Macaca mulatta NCDN (Neurochondrin)

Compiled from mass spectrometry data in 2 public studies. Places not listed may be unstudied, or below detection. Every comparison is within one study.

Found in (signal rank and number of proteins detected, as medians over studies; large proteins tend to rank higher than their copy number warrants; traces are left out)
- hippocampus	rank 150 of 5800 (1 study)
- supramarginal gyrus	rank 320 of 6200 (1 study)
- hypothalamus	rank 320 of 6100 (1 study)
- superior temporal gyrus	rank 410 of 6000 (1 study)
- frontal pole	rank 450 of 6000 (1 study)
- entorhinal cortex	rank 240 of 1300 (1 study)
- primary visual cortex	rank 300 of 1200 (1 study)
- dorsolateral prefrontal cortex	rank 300 of 1100 (1 study)
- pituitary gland	rank 3400 of 7200 (1 study)
- stomach	rank 4100 of 6600 (1 study)
- adrenal gland	rank 4300 of 7100 (1 study)
- cecum	rank 4500 of 6500 (1 study)